# Protein changes in a three-dimensional human colon model infected with Entamoeba histolytica

A three-dimensional model of human colon tissue was infected with Entamoeba histolytica strain HM-1:IMSS and compared with uninfected models. The goal was to study the early stages of amebiasis, when the parasite meets the intestinal lining. Because infected samples contain the parasite itself, amebic proteins are expected only on the infected side.

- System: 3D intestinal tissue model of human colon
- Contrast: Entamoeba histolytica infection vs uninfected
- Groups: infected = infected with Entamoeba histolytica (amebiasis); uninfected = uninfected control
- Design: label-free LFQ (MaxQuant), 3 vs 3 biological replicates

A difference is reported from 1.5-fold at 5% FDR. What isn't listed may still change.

Of 1044 proteins tested, 144 were higher and 13 lower in “infected” than in “uninfected”.

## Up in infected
- CL6EHI_008200, Glyceraldehyde-3-phosphate dehydrogenase from Entamoeba histolytica	100x, 3/3 agree, q=0.006
- CL6EHI_107290, Actin from Entamoeba histolytica	62x, 3/3 agree, q=0.01
- CL6EHI_150490, Aldehyde-alcohol dehydrogenase from Entamoeba histolytica	18x, 3/3 agree, q=0.01
- PEPCK2/PEPCK3, PPi-type phosphoenolpyruvate carboxykinase 2 from Entamoeba histolytica	15x, 3/3 agree, q=0.003
- GSTA1/GSTA2, Glutathione S-transferase A1 from Homo sapiens	6.2x, 3/3 agree, q=0.009
- PFKL, ATP-dependent 6-phosphofructokinase, liver type from Homo sapiens	5.1x, 3/3 agree, q=0.01
- ALDOB, Fructose-bisphosphate aldolase B from Homo sapiens	3.8x, 3/3 agree, q=0.03
- EHI_011210, Elongation factor 1-alpha from Entamoeba histolytica	3.7x, 3/3 agree, q=0.009
- SERPINB6, Serpin B6 from Homo sapiens	3.4x, 3/3 agree, q=0.009
- SULT1A4/SULT1A3, Sulfotransferase 1A4 from Homo sapiens	3.3x, 3/3 agree, q=0.05
- ADH1, NADP-dependent isopropanol dehydrogenase from Entamoeba histolytica	3.2x, 3/3 agree, q=0.01
- SPTAN1, Spectrin alpha chain, non-erythrocytic 1 from Homo sapiens	3x, 3/3 agree, q=0.02
- CKB, Creatine kinase B-type from Homo sapiens	2.7x, 3/3 agree, q=0.006
- ACY1, Aminoacylase-1 from Homo sapiens	2.5x, 3/3 agree, q=0.04
- COMT, Catechol O-methyltransferase from Homo sapiens	2.5x, 3/3 agree, q=0.03
- NDRG1, Protein NDRG1 from Homo sapiens	2.4x, 3/3 agree, q=0.02
- FABP1, Fatty acid-binding protein, liver from Homo sapiens	2.4x, 3/3 agree, q=0.01
- PRDX6, Peroxiredoxin-6 from Homo sapiens	2.2x, 3/3 agree, q=0.01
- FBXO2, F-box only protein 2 from Homo sapiens	2.1x, 3/3 agree, q=0.03
- PGK1, Phosphoglycerate kinase 1 from Homo sapiens	2.1x, 3/3 agree, q=0.01
- BLVRB, Flavin reductase (NADPH) from Homo sapiens	2.1x, 3/3 agree, q=0.04
- SPR, Sepiapterin reductase from Homo sapiens	2x, 3/3 agree, q=0.03
- PFKP, ATP-dependent 6-phosphofructokinase, platelet type from Homo sapiens	2x, 3/3 agree, q=0.03
- GAPDH, Glyceraldehyde-3-phosphate dehydrogenase from Homo sapiens	1.9x, 3/3 agree, q=0.01
- UGP2, UTP--glucose-1-phosphate uridylyltransferase from Homo sapiens	1.7x, 3/3 agree, q=0.03
- SERPINB1, Leukocyte elastase inhibitor from Homo sapiens	1.7x, 3/3 agree, q=0.05
- LDHA, L-lactate dehydrogenase A chain from Homo sapiens	1.7x, 3/3 agree, q=0.05
- TUBB4B/TUBB4A, Tubulin beta-4B chain from Homo sapiens	1.6x, 3/3 agree, q=0.05

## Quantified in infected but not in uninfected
- CL6EHI_051060, Pyruvate ferredoxin oxidoreductase	3/3 replicates
- CL6EHI_125950, Alcohol dehydrogenase putative	3/3 replicates
- CL6EHI_188180, Phosphoglycerate kinase	3/3 replicates
- CL6EHI_001420, Putative peroxiredoxin	3/3 replicates
- CL6EHI_098570, Fructose 1 6-bisphosphate aldolase putative	3/3 replicates
- CL6EHI_178960, Acetyl-CoA synthetase, putative	3/3 replicates
- CL6EHI_189490, Elongation factor 2	3/3 replicates
- CL6EHI_044970, Malic enzyme	3/3 replicates
- hgl1, Galactose/N-acetyl-D-galactosamine lectin heavy subunit 1	3/3 replicates
- TPI, Triosephosphate isomerase	3/3 replicates
- EHI_159480, Pore-forming peptide amoebapore A	3/3 replicates
- CL6EHI_165350, Malate dehydrogenase putative	3/3 replicates
- CL6EHI_042170, Aminoacyl-histidine dipeptidase putative	3/3 replicates
- CL6EHI_052400, Elongation factor 1-alpha	3/3 replicates
- igl1, Gal galnac lectin subunit igl1	3/3 replicates
- EHI_168340, Coactosin	3/3 replicates
- ACTO, Actophorin	3/3 replicates
- CL6EHI_110180, Myosin heavy chain	3/3 replicates
- CL6EHI_052860, Heat shock protein 70 putative	3/3 replicates
- CL6EHI_104630, Filamin 2 putative	3/3 replicates
- SODB, Superoxide dismutase [Fe]	3/3 replicates
- CL6EHI_136150, Adenylyl cyclase-associated protein	3/3 replicates
- CL6EHI_004490, Thioredoxin	3/3 replicates
- CL6EHI_070720, L-myo-inositol-1-phosphate synthase	3/3 replicates
- CL6EHI_049620, Fe-S cluster assembly protein NifU, putative	3/3 replicates
- EHI_105210, F-BAR domain-containing protein	3/3 replicates
- cysteine, Cysteine synthase A, putative	3/3 replicates
- CL6EHI_199000, Calponin homology domain protein putative	3/3 replicates
- CYP1, Peptidyl-prolyl cis-trans isomerase	3/3 replicates
- CL6EHI_186840, Actin-binding protein cofilin tropomyosin family	3/3 replicates
- CL6EHI_118750, ADF-H domain-containing protein	3/3 replicates
- hgl2, Galactose/N-acetyl-D-galactosamine lectin heavy subunit 2	3/3 replicates
- CL6EHI_175050, Aspartyl-tRNA synthetase putative	3/3 replicates
- CL6EHI_010070, Xaa-Pro dipeptidase, putative	3/3 replicates
- EHI_098280, 14-3-3 protein 2	3/3 replicates
- CL6EHI_121780, Enhancer binding protein	3/3 replicates
- CL6EHI_102270, Heat shock protein 90 putative	3/3 replicates
- EHI_194540, Pore-forming peptide amoebapore B	3/3 replicates
- PEPCK1, PPi-type phosphoenolpyruvate carboxykinase 1	3/3 replicates
- CL6EHI_146390, Elongation factor 1 beta putative	3/3 replicates
- CL6EHI_161070, START domain-containing protein	3/3 replicates
- CL6EHI_094100, Galactokinase putative	3/3 replicates
- CP1, Cysteine proteinase 1	3/3 replicates
- AK, Adenylate kinase	3/3 replicates
- CL6EHI_155440, Thioredoxin reductase	3/3 replicates
- CL6EHI_110720, PCTP-like protein, putative	3/3 replicates
- CL6EHI_104390, Actin binding protein putative	3/3 replicates
- CL6EHI_096420, LIM Zinc finger domain containing protein	3/3 replicates
- CL6EHI_147570, Rho GDP exchange inhibitor, putative	3/3 replicates
- CL6EHI_094120, Actin-related protein 2/3 complex subunit	3/3 replicates
- grainin, Grainin 2	3/3 replicates
- EHI_039190, Aldose reductase, putative	3/3 replicates
- CL6EHI_021360, TCTP domain-containing protein	3/3 replicates
- ARPC3, Actin-related protein 2/3 complex subunit 3 from Homo sapiens	3/3 replicates
- CL6EHI_002160, Transketolase putative	3/3 replicates
- CL6EHI_098800, NAD-dependent epimerase/dehydratase domain-containing protein	3/3 replicates
- CL6EHI_130960, Purine nucleoside phosphorylase putative	3/3 replicates
- CL6EHI_198930, Actin putative	3/3 replicates
- CL6EHI_148790, Gal galnac lectin light subunit	3/3 replicates
- CL6EHI_189930, Calcium-regulated actin-bundling protein C-terminal domain-containing protein	3/3 replicates
- CL6EHI_057670, 20 kDa antigen	3/3 replicates
- CL6EHI_088020, Alcohol dehydrogenase putative	3/3 replicates
- CL6EHI_164890, Rab GDP dissociation inhibitor	3/3 replicates
- CL6EHI_111050, Actin-like protein putative	3/3 replicates
- CL6EHI_023360, Alpha-amylase family protein	3/3 replicates
- CL6EHI_005890, 60S ribosomal protein L3 putative	3/3 replicates
- CL6EHI_006860, 60S ribosomal protein L5 putative	3/3 replicates
- CL6EHI_014030, NAD(P) transhydrogenase subunit alpha, putative	3/3 replicates
- Mdh1, Malate dehydrogenase	3/3 replicates
- RACG, Rho-related protein racG	3/3 replicates
- EhnifS, Cysteine desulfurase putative	3/3 replicates
- CL6EHI_071590, Protein disulfide isomerase putative	3/3 replicates
- EHI_142190, WD repeat protein 2, putative	3/3 replicates
- CL6EHI_050520, Uncharacterized protein	3/3 replicates
- PGM, Phosphoglucomutase	3/3 replicates
- CL6EHI_186480, Eukaryotic translation initiation factor 5A	3/3 replicates
- CL6EHI_167300, Grainin 1	3/3 replicates
- CL6EHI_091250, Arp2/3 complex 34 kDa subunit	3/3 replicates
- HXK1, Phosphotransferase	3/3 replicates
- CL6EHI_026340, Thioredoxin putative	3/3 replicates
- CL6EHI_140740, Sulfotransferase	3/3 replicates
- RPL4, Large ribosomal subunit protein uL4	3/3 replicates
- CL6EHI_039020, Actobindin putative	3/3 replicates
- CL6EHI_093900, DEAD/DEAH box helicase, putative	3/3 replicates
- CL6EHI_160980, Uncharacterized protein	3/3 replicates
- CL6EHI_030820, Actin-related protein 2/3 complex subunit 4	3/3 replicates
- RPS24, Small ribosomal subunit protein eS24 from Homo sapiens	3/3 replicates
- CL6EHI_081410, 40S ribosomal protein SA	3/3 replicates
- CL6EHI_083620, Uncharacterized protein	3/3 replicates
- CL6EHI_194520, LIM Zinc finger domain containing protein	3/3 replicates
- CL6EHI_182670, Enhancer binding protein 2 putative	3/3 replicates
- TMED10, Transmembrane emp24 domain-containing protein 10 from Homo sapiens	3/3 replicates
- CL6EHI_049690, Galactose-specific adhesin light subunit putative	3/3 replicates
- CL6EHI_009680, 40S ribosomal protein S18, putative	3/3 replicates
- AS, Sulfate adenylyltransferase	3/3 replicates
- CL6EHI_077500, Galactose-specific adhesin 170kD subunit	3/3 replicates
- CL6EHI_179980, 60S acidic ribosomal protein P2, putative	3/3 replicates
- CL6EHI_177620, Calcium binding family protein	3/3 replicates
- CL6EHI_166490, Alcohol dehydrogenase putative	3/3 replicates
- cpbf6, Cysteine protease binding protein family 6	3/3 replicates
- NAPRT, Nicotinate phosphoribosyltransferase from Homo sapiens	3/3 replicates
- SNRPE, Small nuclear ribonucleoprotein E from Homo sapiens	3/3 replicates
- CL6EHI_010570, Calcium-regulated actin-bundling protein C-terminal domain-containing protein	3/3 replicates
- CL6EHI_000590, 40S ribosomal protein S6	3/3 replicates
- CL6EHI_030710, 60S ribosomal protein L12 putative	3/3 replicates
- PSMD1, 26S proteasome non-ATPase regulatory subunit 1 from Homo sapiens	3/3 replicates
- CP2, Cysteine proteinase 2	3/3 replicates
- CL6EHI_199590, 70 kDa heat shock protein putative	3/3 replicates
- CP5, Cysteine proteinase	3/3 replicates
- SERBP1, SERPINE1 mRNA-binding protein 1 from Homo sapiens	3/3 replicates
- RAB1B/RAB1C, Ras-related protein Rab-1B from Homo sapiens	3/3 replicates
- CL6EHI_092490, Sulfotransferase	3/3 replicates
- CL6EHI_048740, Purine nucleoside phosphorylase putative	3/3 replicates
- CL6EHI_198610, Flavin reductase like domain-containing protein	3/3 replicates
- BDH2, Dehydrogenase/reductase SDR family member 6 from Homo sapiens	3/3 replicates
- EHI_000730, Pyrophosphate--fructose 6-phosphate 1-phosphotransferase	3/3 replicates

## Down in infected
- GRN, Progranulin	4.4x, 2/2 agree, q=0.02
- CP, Ceruloplasmin	2.5x, 3/3 agree, q=0.03
- LSR, Lipolysis-stimulated lipoprotein receptor	2.5x, 3/3 agree, q=0.03
- H1-4, Histone H1.4	2.4x, 3/3 agree, q=0.01
- ANKS4B, Ankyrin repeat and SAM domain-containing protein 4B	2.3x, 3/3 agree, q=0.04
- GNS, N-acetylglucosamine-6-sulfatase	2x, 3/3 agree, q=0.01
- ENPP7, Ectonucleotide pyrophosphatase/phosphodiesterase family member 7	1.8x, 3/3 agree, q=0.04
- MELTF, Melanotransferrin	1.7x, 3/3 agree, q=0.03
- MEP1A, Meprin A subunit alpha	1.6x, 3/3 agree, q=0.04

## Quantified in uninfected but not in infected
- GNG5, Guanine nucleotide-binding protein G(I)/G(S)/G(O) subunit gamma-5	3/3 replicates
- ATRN, Attractin	3/3 replicates
- TBCB, Tubulin-folding cofactor B	3/3 replicates
- PLBD2, Putative phospholipase B-like 2	3/3 replicates

Much of the increase comes from the parasite itself. The parasite proteins include its fermentative enzymes, such as pyruvate ferredoxin oxidoreductase, aldehyde-alcohol dehydrogenase and acetyl-CoA synthetase, and the virulence factors Gal/GalNAc lectin heavy subunit, amoebapore A and cysteine proteinase 1. Among human proteins, glycolytic enzymes (PFKL, ALDOB, PGK1, LDHA) and detoxification enzymes such as GSTA1 and SULT1A3/4 rise, while progranulin and ceruloplasmin fall; host and parasite versions of conserved proteins such as actin and glycolytic enzymes can share peptides, so small host changes in these families should be read with caution.